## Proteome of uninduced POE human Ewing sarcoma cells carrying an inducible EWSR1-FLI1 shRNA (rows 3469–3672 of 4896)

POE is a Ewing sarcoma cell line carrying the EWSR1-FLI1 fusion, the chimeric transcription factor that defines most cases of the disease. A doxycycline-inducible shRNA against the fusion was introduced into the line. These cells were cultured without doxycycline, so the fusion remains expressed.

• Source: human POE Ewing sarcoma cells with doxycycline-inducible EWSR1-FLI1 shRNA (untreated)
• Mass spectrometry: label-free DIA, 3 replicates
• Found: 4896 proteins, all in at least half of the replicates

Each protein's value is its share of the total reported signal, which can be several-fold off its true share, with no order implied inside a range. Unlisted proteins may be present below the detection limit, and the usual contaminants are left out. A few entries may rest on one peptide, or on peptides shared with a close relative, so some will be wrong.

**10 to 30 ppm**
• ABHD12 – Lysophosphatidylserine lipase ABHD12
• ABHD16A – Phosphatidylserine lipase ABHD16A
• ABT1 – Activator of basal transcription 1
• ACAD8 – Isobutyryl-CoA dehydrogenase, mitochondrial
• ACOT13 – Acyl-coenzyme A thioesterase 13
• ACP2 – Lysosomal acid phosphatase
• ACSL4 – Long-chain-fatty-acid--CoA ligase 4
• AKAP1 – A-kinase anchor protein 1, mitochondrial
• AKAP17A – A-kinase anchor protein 17A
• APOL2 – Apolipoprotein L2
• APPL2 – DCC-interacting protein 13-beta
• ARAF – Serine/threonine-protein kinase A-Raf
• ARF1 – ADP-ribosylation factor 1
• ARFGEF1 – Brefeldin A-inhibited guanine nucleotide-exchange protein 1
• ARID3A – AT-rich interactive domain-containing protein 3A
• ARMC8 – Armadillo repeat-containing protein 8
• ASF1A – Histone chaperone ASF1A
• ATP5MJ – ATP synthase F(0) complex subunit j, mitochondrial
• BAG3 – BAG family molecular chaperone regulator 3
• BNIP1 – Vesicle transport protein SEC20
• BRAT1 – Integrator complex assembly factor BRAT1
• BUD23 – 18S rRNA (guanine-N(7))-methyltransferase
• C8orf33 – UPF0488 protein C8orf33
• CCDC12 – Coiled-coil domain-containing protein 12
• CDC23 – Cell division cycle protein 23 homolog
• CEPT1 – Choline/ethanolaminephosphotransferase 1
• CGGBP1 – CGG triplet repeat-binding protein 1
• CHUK – Inhibitor of nuclear factor kappa-B kinase subunit alpha
• CILP – Cartilage intermediate layer protein 1
• CPNE8 – Copine-8
• CPPED1 – Serine/threonine-protein phosphatase CPPED1
• CRACD – Capping protein-inhibiting regulator of actin dynamics
• CRADD – Death domain-containing protein CRADD
• CRAT – Carnitine O-acetyltransferase
• CSNK1A1 – Casein kinase I isoform alpha
• CSTF2T – Cleavage stimulation factor subunit 2 tau variant
• CTNNA2 – Catenin alpha-2
• CYB5R1 – NADH-cytochrome b5 reductase 1
• CZIB – CXXC motif containing zinc binding protein
• DAPK1 – Death-associated protein kinase 1
• DCTN6 – Dynactin subunit 6
• DDX55 – ATP-dependent RNA helicase DDX55
• DHRS7B – Dehydrogenase/reductase SDR family member 7B
• DICER1 – Endoribonuclease Dicer
• DMAP1 – DNA methyltransferase 1-associated protein 1
• DMBT1 – Scavenger receptor cysteine-rich domain-containing protein DMBT1
• DNAJB12 – DnaJ homolog subfamily B member 12
• DNMBP – Dynamin-binding protein
• DOCK1 – Dedicator of cytokinesis protein 1
• DUOX1 – Dual oxidase 1
• DVL2 – Segment polarity protein dishevelled homolog DVL-2
• EBF3 – Transcription factor COE3
• EFL1 – Elongation factor-like GTPase 1
• EGFL7 – Epidermal growth factor-like protein 7
• EIF4E2 – Eukaryotic translation initiation factor 4E type 2
• EIPR1 – EARP and GARP complex-interacting protein 1
• EMC3 – ER membrane protein complex subunit 3
• EMC7 – Endoplasmic reticulum membrane protein complex subunit 7
• ENY2 – Transcription and mRNA export factor ENY2
• EPN3 – Epsin-3
• ESYT2 – Extended synaptotagmin-2
• EXOC8 – Exocyst complex component 8
• EZH2 – Histone-lysine N-methyltransferase EZH2
• FADD – FAS-associated death domain protein
• FASTKD2 – FAST kinase domain-containing protein 2, mitochondrial
• FHOD1 – FH1/FH2 domain-containing protein 1
• FN3KRP – Ketosamine-3-kinase
• FOXRED1 – FAD-dependent oxidoreductase domain-containing protein 1
• FRYL – Protein furry homolog-like
• GCA – Grancalcin
• GCLM – Glutamate--cysteine ligase regulatory subunit
• GNG12 – Guanine nucleotide-binding protein G(I)/G(S)/G(O) subunit gamma-12
• GPAT3 – Glycerol-3-phosphate acyltransferase 3
• GSTT1 – Glutathione S-transferase theta-1
• GTF2E1 – General transcription factor IIE subunit 1
• GTPBP10 – GTP-binding protein 10
• GUK1 – Guanylate kinase
• GUSB – Beta-glucuronidase
• GYG2 – Glycogenin-2
• H1-2 – Histone H1.2
• HDAC7 – Histone deacetylase 7
• HDHD2 – Haloacid dehalogenase-like hydrolase domain-containing protein 2
• HEATR3 – HEAT repeat-containing protein 3
• HTRA2 – Serine protease HTRA2, mitochondrial
• IFITM3 – Interferon-induced transmembrane protein 3
• IFT172 – Intraflagellar transport protein 172 homolog
• IMP4 – U3 small nucleolar ribonucleoprotein protein IMP4
• IMPACT – Protein IMPACT
• INPP5D – Phosphatidylinositol 3,4,5-trisphosphate 5-phosphatase 1
• INTS13 – Integrator complex subunit 13
• IRF2BP1 – Interferon regulatory factor 2-binding protein 1
• ISY1 – Pre-mRNA-splicing factor ISY1 homolog
• JAM3 – Junctional adhesion molecule C
• KRT8 – Keratin, type II cytoskeletal 8
• L3MBTL3 – Lethal(3)malignant brain tumor-like protein 3
• LAMTOR1 – Ragulator complex protein LAMTOR1
• LDAH – Lipid droplet-associated hydrolase
• LIN7A – Protein lin-7 homolog A
• LINC00479 – Putative uncharacterized protein encoded by LINC00479
• LNPEP – Leucyl-cystinyl aminopeptidase
• LYPLAL1 – Lysophospholipase-like protein 1
• MAGT1 – Dolichyl-diphosphooligosaccharide--protein glycosyltransferase subunit MAGT1
• MAN1B1 – Endoplasmic reticulum mannosyl-oligosaccharide 1,2-alpha-mannosidase
• MARF1 – Meiosis regulator and mRNA stability factor 1
• MBOAT2 – Membrane-bound glycerophospholipid O-acyltransferase 2
• MIEN1 – Migration and invasion enhancer 1
• MRPL53 – Large ribosomal subunit protein mL53
• MRPS14 – Small ribosomal subunit protein uS14m
• MRPS25 – Small ribosomal subunit protein mS25
• MSH3 – DNA mismatch repair protein Msh3
• MVB12A – Multivesicular body subunit 12A
• NAA20 – N-alpha-acetyltransferase 20
• NDUFAB1 – Acyl carrier protein, mitochondrial
• NDUFAF4 – NADH dehydrogenase [ubiquinone] 1 alpha subcomplex assembly factor 4
• NDUFS5 – NADH dehydrogenase [ubiquinone] iron-sulfur protein 5
• NEK10 – Serine/threonine-protein kinase Nek10
• NEO1 – Neogenin
• NFIC – Nuclear factor 1 C-type
• NFX1 – Transcriptional repressor NF-X1
• NIBAN1 – Protein Niban 1
• NIN – Ninein
• NOP10 – H/ACA ribonucleoprotein complex subunit 3
• NSUN4 – 5-cytosine rRNA methyltransferase NSUN4
• NTPCR – Cancer-related nucleoside-triphosphatase
• NUCB2 – Nucleobindin-2
• NUF2 – Kinetochore protein Nuf2
• NUTF2 – Nuclear transport factor 2
• OCIAD2 – OCIA domain-containing protein 2
• OVCA2 – Esterase OVCA2
• PACS1 – Phosphofurin acidic cluster sorting protein 1
• PAWR – PRKC apoptosis WT1 regulator protein
• PDYN – Proenkephalin-B
• PFDN6 – Prefoldin subunit 6
• PHACTR4 – Phosphatase and actin regulator 4
• PHOSPHO1 – Phosphoethanolamine/phosphocholine phosphatase
• PIGS – GPI-anchor transamidase component PIGS
• PIR – Pirin
• PNKP – Bifunctional polynucleotide phosphatase/kinase
• POLB – DNA polymerase beta
• POU3F2 – POU domain, class 3, transcription factor 2
• PPP3CB – Serine/threonine-protein phosphatase 2B catalytic subunit beta isoform
• PPP4R3B – Serine/threonine-protein phosphatase 4 regulatory subunit 3B
• PREPL – Prolyl endopeptidase-like
• PRPF38B – Pre-mRNA-splicing factor 38B
• PRUNE2 – Protein prune homolog 2
• PTPRB – Receptor-type tyrosine-protein phosphatase beta
• PYGM – Glycogen phosphorylase, muscle form
• RABGGTA – Geranylgeranyl transferase type-2 subunit alpha
• RBBP9 – Serine hydrolase RBBP9
• RCL1 – RNA 3'-terminal phosphate cyclase-like protein
• RFX1 – MHC class II regulatory factor RFX1
• RIMOC1 – RAB7A-interacting MON1-CCZ1 complex subunit 1
• RNF114 – E3 ubiquitin-protein ligase RNF114
• RPL26L1 – Ribosomal protein uL24-like
• RRP7A – Ribosomal RNA-processing protein 7 homolog A
• SCAMP1 – Secretory carrier-associated membrane protein 1
• SCN7A – Sodium channel protein type 7 subunit alpha
• SDF4 – 45 kDa calcium-binding protein
• SERPINA5 – Plasma serine protease inhibitor
• SLC30A7 – Zinc transporter 7
• SLC39A7 – Zinc transporter SLC39A7
• SMARCD2 – SWI/SNF-related matrix-associated actin-dependent regulator of chromatin subfamily D member 2
• SMG8 – Nonsense-mediated mRNA decay factor SMG8
• SNAP29 – Synaptosomal-associated protein 29
• SREK1 – Splicing regulatory glutamine/lysine-rich protein 1
• STIM1 – Stromal interaction molecule 1
• STRN3 – Striatin-3
• STX8 – Syntaxin-8
• STXBP3 – Syntaxin-binding protein 3
• SUGP1 – SURP and G-patch domain-containing protein 1
• SUN1 – SUN domain-containing protein 1
• TAGLN3 – Transgelin-3
• TARBP2 – RISC-loading complex subunit TARBP2
• TBC1D24 – TBC1 domain family member 24
• TBC1D2B – TBC1 domain family member 2B
• TEX264 – Testis-expressed protein 264
• TFB2M – Dimethyladenosine transferase 2, mitochondrial
• TGOLN2 – Trans-Golgi network integral membrane protein 2
• THNSL1 – Threonine synthase-like 1
• TIMM21 – Mitochondrial import inner membrane translocase subunit Tim21
• TMEM222 – Transmembrane protein 222
• TMEM70 – Transmembrane protein 70, mitochondrial
• TMX4 – Thioredoxin-related transmembrane protein 4
• TONSL – Tonsoku-like protein
• TRMT1L – tRNA (guanine(27)-N(2))-dimethyltransferase
• TTK – Dual specificity protein kinase TTK
• TUBG1 – Tubulin gamma-1 chain
• TYSND1 – Peroxisomal leader peptide-processing protease
• UBQLN2 – Ubiquilin-2
• UBR7 – Putative E3 ubiquitin-protein ligase UBR7
• USP16 – Ubiquitin carboxyl-terminal hydrolase 16
• USP34 – Ubiquitin carboxyl-terminal hydrolase 34
• USP54 – Ubiquitin carboxyl-terminal hydrolase 54
• VKORC1 – Vitamin K epoxide reductase complex subunit 1
• VPS41 – Vacuolar protein sorting-associated protein 41 homolog
• VPS50 – Syndetin
• WARS2 – Tryptophan--tRNA ligase, mitochondrial
• XPO6 – Exportin-6
• XRCC1 – DNA repair protein XRCC1
• YES1 – Tyrosine-protein kinase Yes
• ZEB2 – Zinc finger E-box-binding homeobox 2
• ZNF385A – Zinc finger protein 385A
• ZNF428 – Zinc finger protein 428
• ZWILCH – Protein zwilch homolog